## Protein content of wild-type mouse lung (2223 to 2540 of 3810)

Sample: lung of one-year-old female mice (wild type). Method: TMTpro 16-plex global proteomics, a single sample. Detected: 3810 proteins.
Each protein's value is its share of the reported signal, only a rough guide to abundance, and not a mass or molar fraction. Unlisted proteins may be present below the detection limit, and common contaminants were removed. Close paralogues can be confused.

Svil (Supervillin): 39 ppm; Nanp (N-acylneuraminate-9-phosphatase): 39 ppm; Fam98a (Protein FAM98A): 39 ppm; Ptk2b (Protein-tyrosine kinase 2-beta): 39 ppm; Mcts1 (Malignant T-cell-amplified sequence 1): 38 ppm; Napsa (Napsin-A): 38 ppm; Bola1 (BolA-like protein 1): 38 ppm; Rpl36a (Large ribosomal subunit protein eL42): 38 ppm; Pip4k2a (Phosphatidylinositol 5-phosphate 4-kinase type-2 alpha): 38 ppm; Usp24 (Ubiquitin carboxyl-terminal hydrolase 24): 38 ppm; Ufl1 (E3 UFM1-protein ligase 1): 38 ppm; Slc2a2 (Solute carrier family 2, facilitated glucose transporter member 2): 38 ppm; Ppp6r1 (Serine/threonine-protein phosphatase 6 regulatory subunit 1): 38 ppm; Xrn1 (5'-3' exoribonuclease 1): 38 ppm; Pawr (PRKC apoptosis WT1 regulator protein): 38 ppm; Ubqln1 (Ubiquilin-1): 38 ppm; Oga (Protein O-GlcNAcase): 38 ppm; Palld (Palladin): 38 ppm; Nubpl (Iron-sulfur cluster transfer protein NUBPL): 38 ppm; Pdp1 ([Pyruvate dehydrogenase [acetyl-transferring]]-phosphatase 1, mitochondrial): 38 ppm; Washc4 (WASH complex subunit 4): 38 ppm; Alox12 (Polyunsaturated fatty acid lipoxygenase ALOX12): 38 ppm; Asap1 (Arf-GAP with SH3 domain, ANK repeat and PH domain-containing protein 1): 38 ppm; Golga4 (Golgin subfamily A member 4): 38 ppm; Csnk2b (Casein kinase II subunit beta): 38 ppm; Taok1 (Serine/threonine-protein kinase TAO1): 38 ppm; Vcam1 (Vascular cell adhesion protein 1): 38 ppm; Vwa1 (von Willebrand factor A domain-containing protein 1): 38 ppm.
Tapt1 (Transmembrane anterior posterior transformation protein 1): 38 ppm; Tsg101 (Tumor susceptibility gene 101 protein): 37 ppm; Mrpl37 (Large ribosomal subunit protein mL37): 37 ppm; Ddc (Aromatic-L-amino-acid decarboxylase): 37 ppm; Homer3 (Homer protein homolog 3): 37 ppm; Numb (Protein numb homolog): 37 ppm; Wbp2 (WW domain-binding protein 2): 37 ppm; Srrm2 (Serine/arginine repetitive matrix protein 2): 37 ppm; Dennd4c (DENN domain-containing protein 4C): 37 ppm; Nbea (Neurobeachin): 37 ppm; Hdac2 (Histone deacetylase 2): 37 ppm; Surf4 (Surfeit locus protein 4): 37 ppm; Zc3hav1 (Zinc finger CCCH-type antiviral protein 1): 37 ppm; Stag2 (Cohesin subunit SA-2): 37 ppm; Skic8 (Superkiller complex protein 8): 37 ppm; Klc2 (Kinesin light chain 2): 37 ppm; Pnpt1 (Polyribonucleotide nucleotidyltransferase 1, mitochondrial): 37 ppm; Sap18 (Histone deacetylase complex subunit SAP18): 37 ppm; Commd3 (COMM domain-containing protein 3): 37 ppm; Sipa1l1 (Signal-induced proliferation-associated 1-like protein 1): 37 ppm; Cand2 (Cullin-associated NEDD8-dissociated protein 2): 37 ppm; Map7 (Ensconsin): 37 ppm; Unc45b (Protein unc-45 homolog B): 37 ppm; Arhgap26 (Rho GTPase-activating protein 26): 37 ppm; Ada (Adenosine deaminase): 37 ppm; Tnfaip8 (Tumor necrosis factor alpha-induced protein 8): 37 ppm; Arpc5l (Actin-related protein 2/3 complex subunit 5-like protein): 37 ppm; Dock1 (Dedicator of cytokinesis protein 1): 37 ppm.
Dynlrb1 (Dynein light chain roadblock-type 1): 37 ppm; Poglut1 (Protein O-glucosyltransferase 1): 36 ppm; Pafah1b3 (Platelet-activating factor acetylhydrolase IB subunit alpha1): 36 ppm; Sars2 (Serine--tRNA ligase, mitochondrial): 36 ppm; Plxna4 (Plexin-A4): 36 ppm; Cpsf7 (Cleavage and polyadenylation specificity factor subunit 7): 36 ppm; Mre11 (Double-strand break repair protein MRE11): 36 ppm; Ppp2r5a (Serine/threonine-protein phosphatase 2A 56 kDa regulatory subunit alpha isoform): 36 ppm; Srrm1 (Serine/arginine repetitive matrix protein 1): 36 ppm; Tmem205 (Transmembrane protein 205): 36 ppm; Naa15 (N-alpha-acetyltransferase 15, NatA auxiliary subunit): 36 ppm; Mff (Mitochondrial fission factor): 36 ppm; Ndufaf2 (NADH dehydrogenase [ubiquinone] 1 alpha subcomplex assembly factor 2): 36 ppm; Ppp4r1 (Serine/threonine-protein phosphatase 4 regulatory subunit 1): 36 ppm; Mydgf (Myeloid-derived growth factor): 36 ppm; Ptgfrn (Prostaglandin F2 receptor negative regulator): 36 ppm; Ralbp1 (RalA-binding protein 1): 36 ppm; Cyp39a1 (24-hydroxycholesterol 7-alpha-hydroxylase): 36 ppm; Cyth1 (Cytohesin-1): 36 ppm; Rpia (Ribose-5-phosphate isomerase): 36 ppm; Rpl35 (Large ribosomal subunit protein uL29): 36 ppm; Rab27a (Ras-related protein Rab-27A): 36 ppm; Naa50 (N-alpha-acetyltransferase 50): 36 ppm; Trappc2l (Trafficking protein particle complex subunit 2-like protein): 36 ppm; Tgoln1 (Trans-Golgi network integral membrane protein 1): 35 ppm; Itgam (Integrin alpha-M): 35 ppm; Ppp1r12b (Protein phosphatase 1 regulatory subunit 12B): 35 ppm; Pnpla6 (Patatin-like phospholipase domain-containing protein 6): 35 ppm.
Exoc3 (Exocyst complex component 3): 35 ppm; Stx11 (Syntaxin-11): 35 ppm; Tmem30a (Cell cycle control protein 50A): 35 ppm; Sart3 (Spliceosome associated factor 3, U4/U6 recycling protein): 35 ppm; Tomm40 (Mitochondrial import receptor subunit TOM40 homolog): 35 ppm; Sirt5 (NAD-dependent protein deacylase sirtuin-5, mitochondrial): 35 ppm; Tmx4 (Thioredoxin-related transmembrane protein 4): 35 ppm; Srr (Serine racemase): 35 ppm; Cggbp1 (CGG triplet repeat-binding protein 1): 35 ppm; Fkbp8 (Peptidyl-prolyl cis-trans isomerase FKBP8): 35 ppm; Mtrex (Exosome RNA helicase MTR4): 35 ppm; Exoc4 (Exocyst complex component 4): 35 ppm; Tfeb (Transcription factor EB): 35 ppm; Mix23 (Protein MIX23): 35 ppm; Arfgap3 (ADP-ribosylation factor GTPase-activating protein 3): 35 ppm; Gbe1 (1,4-alpha-glucan-branching enzyme): 35 ppm; Ampd2 (AMP deaminase 2): 35 ppm; Ubxn6 (UBX domain-containing protein 6): 35 ppm; Rab4b (Ras-related protein Rab-4B): 35 ppm; Ccdc22 (Coiled-coil domain-containing protein 22): 34 ppm; Oxsm (3-oxoacyl-[acyl-carrier-protein] synthase, mitochondrial): 34 ppm; Nup160 (Nuclear pore complex protein Nup160): 34 ppm; Igkv6-17 (Immunoglobulin kappa chain variable 6-17): 34 ppm; Jpt2 (Jupiter microtubule associated homolog 2): 34 ppm; Vps25 (Vacuolar protein-sorting-associated protein 25): 34 ppm; Tmbim6 (Bax inhibitor 1): 34 ppm; Dnajc7 (DnaJ homolog subfamily C member 7): 34 ppm; Prp4k (Serine/threonine-protein kinase PRP4 homolog): 34 ppm.
Nsun2 (RNA cytosine C(5)-methyltransferase NSUN2): 34 ppm; Gabra1 (Gamma-aminobutyric acid receptor subunit alpha-1): 34 ppm; Rab3gap2 (Rab3 GTPase-activating protein non-catalytic subunit): 34 ppm; Abhd12 (Lysophosphatidylserine lipase ABHD12): 34 ppm; Exoc7 (Exocyst complex component 7): 34 ppm; Ermp1 (Endoplasmic reticulum metallopeptidase 1): 34 ppm; Pcyt1a (Choline-phosphate cytidylyltransferase A): 34 ppm; Grk2 (Beta-adrenergic receptor kinase 1): 34 ppm; Lsm2 (U6 snRNA-associated Sm-like protein LSm2): 34 ppm; Actr10 (Actin-related protein 10): 34 ppm; Actl6a (Actin-like protein 6A): 34 ppm; Sin3a (Paired amphipathic helix protein Sin3a): 34 ppm; Strn4 (Striatin-4): 34 ppm; Isg15 (Ubiquitin-like protein ISG15): 34 ppm; Mmab (Corrinoid adenosyltransferase MMAB): 34 ppm; Mia2 (Melanoma inhibitory activity protein 2): 34 ppm; Prrc2c (Protein PRRC2C): 34 ppm; Fam177a1 (Protein FAM177A1): 34 ppm; Slc12a6 (Solute carrier family 12 member 6): 34 ppm; Retsat (All-trans-retinol 13,14-reductase): 34 ppm; Trappc13 (Trafficking protein particle complex subunit 13): 34 ppm; Yme1l1 (ATP-dependent zinc metalloprotease YME1L1): 34 ppm; Agap3 (Arf-GAP with GTPase, ANK repeat and PH domain-containing protein 3): 34 ppm; Wdr82 (WD repeat-containing protein 82): 34 ppm; Ergic1 (Endoplasmic reticulum-Golgi intermediate compartment protein 1): 34 ppm; Inpp4a (Inositol polyphosphate-4-phosphatase type I A): 34 ppm; Ethe1 (Persulfide dioxygenase ETHE1, mitochondrial): 34 ppm; Stx8 (Syntaxin-8): 33 ppm.
Hdhd5 (Haloacid dehalogenase-like hydrolase domain-containing 5): 33 ppm; Ptpra (Receptor-type tyrosine-protein phosphatase alpha): 33 ppm; Atp13a1 (Endoplasmic reticulum transmembrane helix translocase): 33 ppm; Ddx39a (ATP-dependent RNA helicase DDX39A): 33 ppm; Phldb1 (Pleckstrin homology-like domain family B member 1): 33 ppm; Dhrs7 (Dehydrogenase/reductase SDR family member 7): 33 ppm; Apoo (MICOS complex subunit Mic26): 33 ppm; Art3 (Ecto-ADP-ribosyltransferase 3): 33 ppm; Acsm5 (Acyl-coenzyme A synthetase ACSM5, mitochondrial): 33 ppm; Lancl1 (Glutathione S-transferase LANCL1): 33 ppm; Sf1 (Splicing factor 1): 33 ppm; Sec16a (Protein transport protein Sec16A): 33 ppm; Abcf2 (ATP-binding cassette sub-family F member 2): 33 ppm; Pik3r1 (Phosphatidylinositol 3-kinase regulatory subunit alpha): 33 ppm; Sec23b (Protein transport protein Sec23B): 33 ppm; Myadm (Myeloid-associated differentiation marker): 33 ppm; Chchd4 (Mitochondrial intermembrane space import and assembly protein 40): 33 ppm; Ablim3 (Actin-binding LIM protein 3): 33 ppm; Nexn (Nexilin): 33 ppm; Myo1e (Unconventional myosin-Ie): 33 ppm; Rpl34 (Large ribosomal subunit protein eL34): 33 ppm; Nop58 (Nucleolar protein 58): 33 ppm; Map3k20 (Mitogen-activated protein kinase kinase kinase 20): 33 ppm; Smarca2 (SWI/SNF-related matrix-associated actin-dependent regulator of chromatin subfamily A member 2): 33 ppm; Mtnd1 (NADH-ubiquinone oxidoreductase chain 1): 33 ppm; Pitpnm1 (Membrane-associated phosphatidylinositol transfer protein 1): 33 ppm; U2af1 (Splicing factor U2AF 35 kDa subunit): 33 ppm; Slirp (SRA stem-loop-interacting RNA-binding protein, mitochondrial): 33 ppm.
Klc4 (Kinesin light chain 4): 33 ppm; Nrbp1 (Nuclear receptor-binding protein): 33 ppm; Casp7 (Caspase-7): 32 ppm; Mien1 (Migration and invasion enhancer 1): 32 ppm; Lipa (Lysosomal acid lipase/cholesteryl ester hydrolase): 32 ppm; Acot8 (Acyl-coenzyme A thioesterase 8): 32 ppm; Sepsecs (O-phosphoseryl-tRNA(Sec) selenium transferase): 32 ppm; Ggt5 (Glutathione hydrolase 5 proenzyme): 32 ppm; Nup98 (Nuclear pore complex protein Nup98-Nup96): 32 ppm; Atrx (Transcriptional regulator ATRX): 32 ppm; Cd200 (OX-2 membrane glycoprotein): 32 ppm; Mrpl39 (Large ribosomal subunit protein mL39): 32 ppm; Pgrmc2 (Membrane-associated progesterone receptor component 2): 32 ppm; Grm3 (Metabotropic glutamate receptor 3): 32 ppm; Ptprj (Receptor-type tyrosine-protein phosphatase eta): 32 ppm; Itm2b (Integral membrane protein 2B): 32 ppm; Ptbp2 (Polypyrimidine tract-binding protein 2): 32 ppm; Cpm (Carboxypeptidase M): 32 ppm; Ndufaf3 (NADH dehydrogenase [ubiquinone] 1 alpha subcomplex assembly factor 3): 32 ppm; Trappc10 (Trafficking protein particle complex subunit 10): 32 ppm; Slc7a6os (Probable RNA polymerase II nuclear localization protein SLC7A6OS): 32 ppm; Tspan9 (Tetraspanin-9): 32 ppm; Lmbrd2 (G-protein coupled receptor-associated protein LMBRD2): 32 ppm; Tapbp (Tapasin): 32 ppm; Nmral1 (NmrA-like family domain-containing protein 1): 32 ppm; Trmt1l (tRNA (guanine(27)-N(2))-dimethyltransferase): 32 ppm; Prune1 (Exopolyphosphatase PRUNE1): 32 ppm; Clpx (ATP-dependent clpX-like chaperone, mitochondrial): 32 ppm.
Slc30a1 (Proton-coupled zinc antiporter SLC30A1): 32 ppm; Ndel1 (Nuclear distribution protein nudE-like 1): 32 ppm; Cd38 (ADP-ribosyl cyclase/cyclic ADP-ribose hydrolase 1): 32 ppm; Txn2 (Thioredoxin, mitochondrial): 32 ppm; Ccar1 (Cell division cycle and apoptosis regulator protein 1): 31 ppm; Enpp3 (Ectonucleotide pyrophosphatase/phosphodiesterase family member 3): 31 ppm; Golph3 (Golgi phosphoprotein 3): 31 ppm; Cep135 (Centrosomal protein of 135 kDa): 31 ppm; Pmpcb (Mitochondrial-processing peptidase subunit beta): 31 ppm; Prex1 (Phosphatidylinositol 3,4,5-trisphosphate-dependent Rac exchanger 1 protein): 31 ppm; Cdk5rap3 (CDK5 regulatory subunit-associated protein 3): 31 ppm; Ndufaf7 (Protein arginine methyltransferase NDUFAF7, mitochondrial): 31 ppm; Pacs1 (Phosphofurin acidic cluster sorting protein 1): 31 ppm; Gsk3a (Glycogen synthase kinase-3 alpha): 31 ppm; Scrn2 (Secernin-2): 31 ppm; Ube4a (Ubiquitin conjugation factor E4 A): 31 ppm; Snx17 (Sorting nexin-17): 31 ppm; Chil4 (Chitinase-like protein 4): 31 ppm; Crlf3 (Cytokine receptor-like factor 3): 31 ppm; Ankrd28 (Serine/threonine-protein phosphatase 6 regulatory ankyrin repeat subunit A): 31 ppm; Abraxas2 (BRISC complex subunit Abraxas 2): 31 ppm; Itga7 (Integrin alpha-7): 31 ppm; Arhgap45 (Rho GTPase-activating protein 45): 31 ppm; Myg1 (MYG1 exonuclease): 31 ppm; Sec61b (Protein transport protein Sec61 subunit beta): 31 ppm; Plbd2 (Putative phospholipase B-like 2): 31 ppm; Dnajb2 (DnaJ homolog subfamily B member 2): 31 ppm; Kyat1 (Kynurenine--oxoglutarate transaminase 1): 31 ppm.
Irf3 (Interferon regulatory factor 3): 31 ppm; Magt1 (Dolichyl-diphosphooligosaccharide--protein glycosyltransferase subunit MAGT1): 31 ppm; Fkbp15 (FK506-binding protein 15): 31 ppm; Dcaf7 (DDB1- and CUL4-associated factor 7): 31 ppm; Dnajc10 (DnaJ homolog subfamily C member 10): 31 ppm; Spon1 (Spondin-1): 31 ppm; Bag5 (BAG family molecular chaperone regulator 5): 31 ppm; Ssbp1 (Single-stranded DNA-binding protein, mitochondrial): 31 ppm; Rragc (Ras-related GTP-binding protein C): 31 ppm; Ggct (Gamma-glutamylcyclotransferase): 31 ppm; Lin7c (Protein lin-7 homolog C): 31 ppm; Epx (Eosinophil peroxidase): 31 ppm; Ppcs (Phosphopantothenate--cysteine ligase): 31 ppm; Smarca5 (SWI/SNF-related matrix-associated actin-dependent regulator of chromatin subfamily A member 5): 31 ppm; Epm2aip1 (EPM2A-interacting protein 1): 31 ppm; Lamtor1 (Ragulator complex protein LAMTOR1): 30 ppm; Ilvbl (2-hydroxyacyl-CoA lyase 2): 30 ppm; Lrrc8a (Volume-regulated anion channel subunit LRRC8A): 30 ppm; Cpsf6 (Cleavage and polyadenylation specificity factor subunit 6): 30 ppm; Fdxr (NADPH:adrenodoxin oxidoreductase, mitochondrial): 30 ppm; Casp1 (Caspase-1): 30 ppm; Pctp (Phosphatidylcholine transfer protein): 30 ppm; Nedd8 (Ubiquitin-like protein NEDD8): 30 ppm; Dpp7 (Dipeptidyl peptidase 2): 30 ppm; Ppil1 (Peptidyl-prolyl cis-trans isomerase-like 1): 30 ppm; Dennd3 (DENN domain-containing protein 3): 30 ppm; Ppfibp1 (Liprin-beta-1): 30 ppm; Wdr13 (WD repeat-containing protein 13): 30 ppm.
Araf (Serine/threonine-protein kinase A-Raf): 30 ppm; Tspan15 (Tetraspanin-15): 30 ppm; Slc25a46 (Mitochondrial outer membrane protein SLC25A46): 30 ppm; Qki (KH domain-containing RNA-binding protein QKI): 30 ppm; Thoc3 (THO complex subunit 3): 30 ppm; Cfd (Complement factor D): 30 ppm; Alox15 (Polyunsaturated fatty acid lipoxygenase ALOX15): 30 ppm; Serpina3n (Serine protease inhibitor A3N): 30 ppm; Creld1 (Protein disulfide isomerase Creld1): 30 ppm; Apba1 (Amyloid-beta A4 precursor protein-binding family A member 1): 30 ppm; Tor1b (Torsin-1B): 30 ppm; Ppp1r3a (Protein phosphatase 1 regulatory subunit 3A): 30 ppm; Fhl3 (Four and a half LIM domains protein 3): 30 ppm; Wdfy3 (WD repeat and FYVE domain-containing protein 3): 30 ppm; Slc12a9 (Solute carrier family 12 member 9): 30 ppm; Pld3 (5'-3' exonuclease PLD3): 30 ppm; Gpcpd1 (Glycerophosphocholine phosphodiesterase GPCPD1): 30 ppm; Smpdl3a (Cyclic GMP-AMP phosphodiesterase SMPDL3A): 30 ppm; Cdkn1b (Cyclin-dependent kinase inhibitor 1B): 30 ppm; Evpl (Envoplakin): 30 ppm; Ankle2 (Ankyrin repeat and LEM domain-containing protein 2): 30 ppm; Mrps30 (Large ribosomal subunit protein mL65): 30 ppm; Timm10 (Mitochondrial import inner membrane translocase subunit Tim10): 30 ppm; Smchd1 (Structural maintenance of chromosomes flexible hinge domain-containing protein 1): 29 ppm; Zranb2 (Zinc finger Ran-binding domain-containing protein 2): 29 ppm; Treml1 (Trem-like transcript 1 protein): 29 ppm; Abcb10 (ATP-binding cassette sub-family B member 10, mitochondrial): 29 ppm; Timm9 (Mitochondrial import inner membrane translocase subunit Tim9): 29 ppm.
Gfer (FAD-linked sulfhydryl oxidase ALR): 29 ppm; Supt16h (FACT complex subunit SPT16): 29 ppm; Smu1 (WD40 repeat-containing protein SMU1): 29 ppm; Ncf4 (Neutrophil cytosol factor 4): 29 ppm; Prpf6 (Pre-mRNA-processing factor 6): 29 ppm; Pkn2 (Serine/threonine-protein kinase N2): 29 ppm; F10 (Coagulation factor X): 29 ppm; Sympk (Symplekin): 29 ppm; Tprkb (EKC/KEOPS complex subunit Tprkb): 29 ppm; Srm (Spermidine synthase): 29 ppm; Ablim2 (Actin-binding LIM protein 2): 29 ppm; Prkacb (cAMP-dependent protein kinase catalytic subunit beta): 29 ppm; Vps18 (Vacuolar protein sorting-associated protein 18 homolog): 29 ppm; Ago2 (Protein argonaute-2): 29 ppm; Ppp1r21 (Protein phosphatase 1 regulatory subunit 21): 29 ppm; Sec11a (Signal peptidase complex catalytic subunit SEC11A): 29 ppm; Ubr1 (E3 ubiquitin-protein ligase UBR1): 28 ppm; Ppp1r2 (Protein phosphatase inhibitor 2): 28 ppm; Coro2a (Coronin-2A): 28 ppm; Ptrh2 (Peptidyl-tRNA hydrolase 2, mitochondrial): 28 ppm; Chmp3 (Charged multivesicular body protein 3): 28 ppm; Gnpda2 (Glucosamine-6-phosphate deaminase 2): 28 ppm; Hdhd3 (Haloacid dehalogenase-like hydrolase domain-containing protein 3): 28 ppm; Pml (Protein PML): 28 ppm; Fkbp5 (Peptidyl-prolyl cis-trans isomerase FKBP5): 28 ppm; P2rx4 (P2X purinoceptor 4): 28 ppm; Ddx21 (Nucleolar RNA helicase 2): 28 ppm; Wasl (Actin nucleation-promoting factor WASL): 28 ppm.
Gtf2i (General transcription factor II-I): 28 ppm; Ubl4a (Ubiquitin-like protein 4A): 28 ppm; Faf2 (FAS-associated factor 2): 28 ppm; Fmnl3 (Formin-like protein 3): 28 ppm; Endog (Endonuclease G, mitochondrial): 28 ppm; Ranbp3 (Ran-binding protein 3): 28 ppm; Akr1e2 (1,5-anhydro-D-fructose reductase): 28 ppm; Lsm14a (Protein LSM14 homolog A): 28 ppm; Gfus (GDP-L-fucose synthase): 28 ppm; Emc2 (ER membrane protein complex subunit 2): 28 ppm.